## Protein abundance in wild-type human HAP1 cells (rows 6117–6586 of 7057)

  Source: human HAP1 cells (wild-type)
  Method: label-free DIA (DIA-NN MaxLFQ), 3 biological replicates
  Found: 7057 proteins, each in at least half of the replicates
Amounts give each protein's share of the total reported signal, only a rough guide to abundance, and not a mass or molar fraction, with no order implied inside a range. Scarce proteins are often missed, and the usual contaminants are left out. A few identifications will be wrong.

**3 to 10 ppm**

| gene | accession |
| --- | --- |
| ABHD13 | Q7L211 |
| ABHD14B | Q96IU4 |
| ABRAXAS1 | Q6UWZ7 |
| ADARB1 | P78563 |
| ADCK1 | Q86TW2 |
| AFF1 | P51825 |
| AGPAT4 | Q9NRZ5 |
| AHCYL2 | Q96HN2 |
| AHDC1 | Q5TGY3 |
| AIRIM | Q9NX04 |
| AKT2 | P31751 |
| AMACR | Q9UHK6 |
| AMD1 | P17707 |
| AMZ2 | Q86W34 |
| ANKIB1 | Q9P2G1 |
| ANTKMT | Q9BQD7 |
| AP1S1 | P61966 |
| AP4E1 | Q9UPM8 |
| AP4M1 | O00189 |
| AP5Z1 | O43299 |
| APOBEC3C | Q9NRW3 |
| ARFRP1 | Q13795 |
| ARHGAP21 | Q5T5U3 |
| ARHGEF10 | O15013 |
| ARHGEF40 | Q8TER5 |
| ARL15 | Q9NXU5 |
| ARSK | Q6UWY0 |
| ARSL | P51690 |
| ASB1 | Q9Y576 |
| ASB6 | Q9NWX5 |
| ATF2 | P15336 |
| ATG2A | Q2TAZ0 |
| ATL1 | Q8WXF7 |
| ATP13A2 | Q9NQ11 |
| B4GALT3 | O60512 |
| BACE1 | P56817 |
| BAHD1 | Q8TBE0 |
| BAZ2B | Q9UIF8 |
| BICRA | Q9NZM4 |
| BLOC1S3 | Q6QNY0 |
| BLOC1S4 | Q9NUP1 |
| BLOC1S5 | Q8TDH9 |
| BLTP3A | Q6BDS2 |
| BMI1 | P35226 |
| BORCS6 | Q96GS4 |
| BRCA2 | P51587 |
| BRD9 | Q9H8M2 |
| BRMS1L | Q5PSV4 |
| BSDC1 | Q9NW68 |
| BST1 | Q10588 |
| BTBD1 | Q9H0C5 |
| BTBD2 | Q9BX70 |
| BTRC | Q9Y297 |
| C9orf40 | Q8IXQ3 |
| CA8 | P35219 |
| CACNB2 | Q08289 |
| CAPN7 | Q9Y6W3 |
| CCDC90B | Q9GZT6 |
| CCN2 | P29279 |
| CCNL2 | Q96S94 |
| CCNQ | Q8N1B3 |
| CCNT2 | O60583 |
| CCNYL1 | Q8N7R7 |
| CCP110 | O43303 |
| CCS | O14618 |
| CDAN1 | Q8IWY9 |
| CDC7 | O00311 |
| CDKN1B | P46527 |
| CDKN3 | Q16667 |
| CECR2 | Q9BXF3 |
| CENPN | Q96H22 |
| CEP170B | Q9Y4F5 |
| CEP350 | Q5VT06 |
| CHST10 | O43529 |
| CIAO3 | Q9H6Q4 |
| CIBAR1 | A1XBS5 |
| CIP2A | Q8TCG1 |
| CKAP2L | Q8IYA6 |
| CMC1 | Q7Z7K0 |
| CMIP | Q8IY22 |
| CMTM4 | Q8IZR5 |
| CNOT4 | O95628 |
| CNST | Q6PJW8 |
| COG3 | Q96JB2 |
| COL4A1 | P02462 |
| COPRS | Q9NQ92 |
| CPNE7 | Q9UBL6 |
| CRAT | P43155 |
| CROT | Q9UKG9 |
| CRY2 | Q49AN0 |
| CUEDC2 | Q9H467 |
| CYP2U1 | Q7Z449 |
| DAPK1 | P53355 |
| DCAF12L2 | Q5VW00 |
| DCAF8 | Q5TAQ9 |
| DCP2 | Q8IU60 |
| DCUN1D3 | Q8IWE4 |
| DDX11 | Q96FC9 |
| DIP2C | Q9Y2E4 |
| DLG5 | Q8TDM6 |
| DMXL2 | Q8TDJ6 |
| DNM3 | Q9UQ16 |
| DOCK9 | Q9BZ29 |
| DPP8 | Q6V1X1 |
| DPY19L3 | Q6ZPD9 |
| DVL3 | Q92997 |
| DYNLT3 | P51808 |
| DYRK1A | Q13627 |
| E2F6 | O75461 |
| EIPR1 | Q53HC9 |
| ELOVL7 | A1L3X0 |
| ELP5 | Q8TE02 |
| ELP6 | Q0PNE2 |
| ENPP4 | Q9Y6X5 |
| ENTPD6 | O75354 |
| ENTR1 | Q96C92 |
| EOLA1/EOLA2 | Q8TE69 |
| EPS8 | Q12929 |
| ERCC5 | P28715 |
| ERCC6 | Q03468 |
| ETFRF1 | Q6IPR1 |
| ETNK1 | Q9HBU6 |
| ETV3 | P41162 |
| EXTL3 | O43909 |
| F13A1 | P00488 |
| F8A1 | P23610 |
| FAM117B | Q6P1L5 |
| FAM120B | Q96EK7 |
| FAM171A1 | Q5VUB5 |
| FAM171A2 | A8MVW0 |
| FANCL | Q9NW38 |
| FAT4 | Q6V0I7 |
| FBXO42 | Q6P3S6 |
| FBXO9 | Q9UK97 |
| FBXW8 | Q8N3Y1 |
| FMNL3 | Q8IVF7 |
| FNBP1L | Q5T0N5 |
| FOXJ2 | Q9P0K8 |
| FOXP1 | Q9H334 |
| FPGT | O14772 |
| FZD6 | O60353 |
| FZR1 | Q9UM11 |
| GABRB3 | P28472 |
| GCHFR | P30047 |
| GDAP2 | Q9NXN4 |
| GGA1 | Q9UJY5 |
| GGNBP2 | Q9H3C7 |
| GLI2 | P10070 |
| GMCL1 | Q96IK5 |
| GNAZ | P19086 |
| GON4L | Q3T8J9 |
| GPAM | Q9HCL2 |
| GPN2 | Q9H9Y4 |
| GPRASP2 | Q96D09 |
| GREB1L | Q9C091 |
| GSTCD | Q8NEC7 |
| GSTM3 | P21266 |
| GTF2IRD1 | Q9UHL9 |
| GTPBP2 | Q9BX10 |
| H6PD | O95479 |
| HAUS7 | Q99871 |
| HDAC9 | Q9UKV0 |
| HDHD2 | Q9H0R4 |
| HEATR5A | Q86XA9 |
| HEATR6 | Q6AI08 |
| HEMK2 | Q9Y5N5 |
| HERPUD1 | Q15011 |
| HIGD2A | Q9BW72 |
| HMG20B | Q9P0W2 |
| HOMER1 | Q86YM7 |
| HOMER3 | Q9NSC5 |
| HOMEZ | Q8IX15 |
| HOOK2 | Q96ED9 |
| HOXD13 | P35453 |
| HSD11B2 | P80365 |
| ICAM1 | P05362 |
| ICE1 | Q9Y2F5 |
| ICE2 | Q659A1 |
| IFNGR1 | P15260 |
| IFRD1 | O00458 |
| IFT122 | Q9HBG6 |
| IFT22 | Q9H7X7 |
| IFT74 | Q96LB3 |
| IFT81 | Q8WYA0 |
| IKBKB | O14920 |
| IL10RB | Q08334 |
| IL6ST | P40189 |
| INO80B | Q9C086 |
| INO80D | Q53TQ3 |
| INPP5F | Q9Y2H2 |
| IPO13 | O94829 |
| IRS1 | P35568 |
| ITGA3 | P26006 |
| JDP2 | Q8WYK2 |
| KANSL2 | Q9H9L4 |
| KCTD10 | Q9H3F6 |
| KCTD3 | Q9Y597 |
| KDM4B | O94953 |
| KHNYN | O15037 |
| KIAA0753 | Q2KHM9 |
| KLC3 | Q6P597 |
| KLHDC2 | Q9Y2U9 |
| KLHL13 | Q9P2N7 |
| KLHL42 | Q9P2K6 |
| KMT5C | Q86Y97 |
| LAMA2 | P24043 |
| LARGE1 | O95461 |
| LCOR | Q96JN0 |
| LDLRAP1 | Q5SW96 |
| LENG1 | Q96BZ8 |
| LGALS8 | O00214 |
| LIAT1 | Q6ZQX7 |
| LMBRD2 | Q68DH5 |
| LRCH4 | O75427 |
| LRRC8B | Q6P9F7 |
| LRRN1 | Q6UXK5 |
| LSM11 | P83369 |
| MAP2K7 | O14733 |
| MAPK12 | P53778 |
| MAPK8 | P45983 |
| MARCHF7 | Q9H992 |
| MARK1 | Q9P0L2 |
| MBTPS2 | O43462 |
| MCUR1 | Q96AQ8 |
| MDP1 | Q86V88 |
| MED10 | Q9BTT4 |
| MED27 | Q6P2C8 |
| MED7 | O43513 |
| MERTK | Q12866 |
| MET | P08581 |
| METTL14 | Q9HCE5 |
| MICB | Q29980 |
| MIER3 | Q7Z3K6 |
| MLLT6 | P55198 |
| MMACHC | Q9Y4U1 |
| MNT | Q99583 |
| MON1B | Q7L1V2 |
| MPC1 | Q9Y5U8 |
| MPI | P34949 |
| MPP7 | Q5T2T1 |
| MRPL52 | Q86TS9 |
| MRS2 | Q9HD23 |
| MRTFA | Q969V6 |
| MRTFB | Q9ULH7 |
| MSANTD2 | Q6P1R3 |
| MSRB2 | Q9Y3D2 |
| MTG2 | Q9H4K7 |
| MTM1 | Q13496 |
| MTMR4 | Q9NYA4 |
| MYLK | Q15746 |
| MZT2A | Q6P582 |
| NAB1 | Q13506 |
| NAB2 | Q15742 |
| NABP2 | Q9BQ15 |
| NADK | O95544 |
| NDFIP2 | Q9NV92 |
| NDUFA1 | O15239 |
| NECTIN1 | Q15223 |
| NEK6 | Q9HC98 |
| NFKBIB | Q15653 |
| NFKBIL1 | Q9UBC1 |
| NHEJ1 | Q9H9Q4 |
| NHLRC3 | Q5JS37 |
| NIBAN1 | Q9BZQ8 |
| NLGN2 | Q8NFZ4 |
| NMNAT1 | Q9HAN9 |
| NOL4/NOL4L | O94818 |
| NOPCHAP1 | Q8N5I9 |
| NPEPL1 | Q8NDH3 |
| NRP1 | O14786 |
| NT5C3B | Q969T7 |
| NUCKS1 | Q9H1E3 |
| OGDHL | Q9ULD0 |
| OSBPL10 | Q9BXB5 |
| OSBPL5 | Q9H0X9 |
| PARP4 | Q9UKK3 |
| PCDH7 | O60245 |
| PCDH9 | Q9HC56 |
| PCNT | O95613 |
| PDE4DIP | Q5VU43 |
| PDK2 | Q15119 |
| PER1 | O15534 |
| PFKFB3 | Q16875 |
| PGGT1B | P53609 |
| PHACTR4 | Q8IZ21 |
| PHC3 | Q8NDX5 |
| PI4KB | Q9UBF8 |
| PIBF1 | Q8WXW3 |
| PIK3R2 | O00459 |
| PIKFYVE | Q9Y2I7 |
| PIP4P2 | Q8N4L2 |
| PLCD3 | Q8N3E9 |
| PLCG2 | P16885 |
| PLPP1 | O14494 |
| PLXNC1 | O60486 |
| PLXND1 | Q9Y4D7 |
| PODXL2 | Q9NZ53 |
| POGK | Q9P215 |
| POLE4 | Q9NR33 |
| POLR1H | Q9P1U0 |
| PPM1D | O15297 |
| PPP1R12C | Q9BZL4 |
| PPP1R14A | Q96A00 |
| PPP2R2D | Q66LE6 |
| PRDM10 | Q9NQV6 |
| PRDM15 | P57071 |
| PRKAB1 | Q9Y478 |
| PRMT9 | Q6P2P2 |
| PTAR1 | Q7Z6K3 |
| PTCD2 | Q8WV60 |
| PTOV1 | Q86YD1 |
| PTPN14 | Q15678 |
| PTRH1 | Q86Y79 |
| PXDN | Q92626 |
| R3HDM1 | Q15032 |
| R3HDM4 | Q96D70 |
| RAB22A | Q9UL26 |
| RAB28 | P51157 |
| RADX | Q6NSI4 |
| RALGAPB | Q86X10 |
| RAPH1 | Q70E73 |
| RASA1 | P20936 |
| RB1CC1 | Q8TDY2 |
| RBM41 | Q96IZ5 |
| RC3H2 | Q9HBD1 |
| RCCD1 | A6NED2 |
| RCHY1 | Q96PM5 |
| REXO1 | Q8N1G1 |
| RFX7 | Q2KHR2 |
| RHOBTB3 | O94955 |
| RHPN2 | Q8IUC4 |
| RIC1 | Q4ADV7 |
| RICTOR | Q6R327 |
| RIGI | O95786 |
| RIPK2 | O43353 |
| RNASEH2B | Q5TBB1 |
| RPAP2 | Q8IXW5 |
| RPP21 | Q9H633 |
| RPP25 | Q9BUL9 |
| RPS6KA4 | O75676 |
| RPUSD4 | Q96CM3 |
| RRM2B | Q7LG56 |
| RTN4RL1 | Q86UN2 |
| RUFY2 | Q8WXA3 |
| RUFY3 | Q7L099 |
| RUNX3 | Q13761 |
| RUSC1 | Q9BVN2 |
| SARM1 | Q6SZW1 |
| SASS6 | Q6UVJ0 |
| SCAI | Q8N9R8 |
| SCRN3 | Q0VDG4 |
| SCYL3 | Q8IZE3 |
| SDHAF2 | Q9NX18 |
| SDHAF3 | Q9NRP4 |
| SDHD | O14521 |
| SEC14L1 | Q92503 |
| SEMA3A | Q14563 |
| SENP6 | Q9GZR1 |
| SGO2 | Q562F6 |
| SH3BGRL2 | Q9UJC5 |
| SH3GL3 | Q99963 |
| SH3GLB2 | Q9NR46 |
| SH3KBP1 | Q96B97 |
| SIPA1 | Q96FS4 |
| SIRT2 | Q8IXJ6 |
| SIRT6 | Q8N6T7 |
| SIX3 | O95343 |
| SKA1 | Q96BD8 |
| SLC10A4 | Q96EP9 |
| SLC25A14 | O95258 |
| SLC25A28 | Q96A46 |
| SLC25A38 | Q96DW6 |
| SLC25A39 | Q9BZJ4 |
| SLC38A10 | Q9HBR0 |
| SLC7A11 | Q9UPY5 |
| SMG5 | Q9UPR3 |
| SMO | Q99835 |
| SMYD4 | Q8IYR2 |
| SNCA | P37840 |
| SNX15 | Q9NRS6 |
| SNX7 | Q9UNH6 |
| SOS1 | Q07889 |
| SOX5 | P35711 |
| SP110 | Q9HB58 |
| SP3 | Q02447 |
| SPATS2L | Q9NUQ6 |
| SRXN1 | Q9BYN0 |
| SSX2IP | Q9Y2D8 |
| ST6GAL1 | P15907 |
| STAM2 | O75886 |
| STK38 | Q15208 |
| STK39 | Q9UEW8 |
| STOML1 | Q9UBI4 |
| TAF1C | Q15572 |
| TANC2 | Q9HCD6 |
| TANGO6 | Q9C0B7 |
| TARBP1 | Q13395 |
| TBC1D22A | Q8WUA7 |
| TBC1D22B | Q9NU19 |
| TBC1D2B | Q9UPU7 |
| TBX5 | Q99593 |
| TCEAL1 | Q15170 |
| TCP11L1 | Q9NUJ3 |
| TEX2 | Q8IWB9 |
| TFE3 | P19532 |
| TFPT | P0C1Z6 |
| THAP12 | O43422 |
| TIPIN | Q9BVW5 |
| TLK2 | Q86UE8 |
| TMED8 | Q6PL24 |
| TMEM120A | Q9BXJ8 |
| TMEM35A | Q53FP2 |
| TMEM59 | Q9BXS4 |
| TMEM63B | Q5T3F8 |
| TMSB10 | P63313 |
| TMT1B | Q6UX53 |
| TNRC18 | O15417 |
| TOP3B | O95985 |
| TP53I11 | O14683 |
| TPMT | P51580 |
| TRAF4 | Q9BUZ4 |
| TRAPPC10 | P48553 |
| TRAPPC13 | A5PLN9 |
| TRIM56 | Q9BRZ2 |
| TRNAU1AP | Q9NX07 |
| TTC17 | Q96AE7 |
| TTC7A | Q9ULT0 |
| TTYH2 | Q9BSA4 |
| TUBGCP5 | Q96RT8 |
| TYW3 | Q6IPR3 |
| UBAP1 | Q9NZ09 |
| UBL7 | Q96S82 |
| UEVLD | Q8IX04 |
| UGCG | Q16739 |
| UIMC1 | Q96RL1 |
| ULK1 | O75385 |
| USP40 | Q9NVE5 |
| USP46 | P62068 |
| UVRAG | Q9P2Y5 |
| VIPAS39 | Q9H9C1 |
| VPS8 | Q8N3P4 |
| WDR35 | Q9P2L0 |
| WDR47 | O94967 |
| WHAMM | Q8TF30 |
| WIPF3 | A6NGB9 |
| YJU2B | P13994 |
| YPEL5 | P62699 |
| ZBED1 | O96006 |
| ZBED4 | O75132 |
| ZFAND6 | Q6FIF0 |
| ZFYVE9 | O95405 |
| ZHX1 | Q9UKY1 |
| ZIC2 | O95409 |
| ZMIZ2 | Q8NF64 |
| ZMYND11 | Q15326 |
| ZNF185 | O15231 |
| ZNF219 | Q9P2Y4 |
| ZNF277 | Q9NRM2 |
| ZNF407 | Q9C0G0 |
| ZNF451 | Q9Y4E5 |
| ZNF574 | Q6ZN55 |
| ZNF580 | Q9UK33 |
| ZNF629 | Q9UEG4 |
| ZNF654 | Q8IZM8 |
| ZNF724 | A8MTY0 |
| ZNF787 | Q6DD87 |
| ZNFX1 | Q9P2E3 |
| ZRSR2P1/ZRSR2 | Q15695 |
| ZSCAN29 | Q8IWY8 |
| ZYG11B | Q9C0D3 |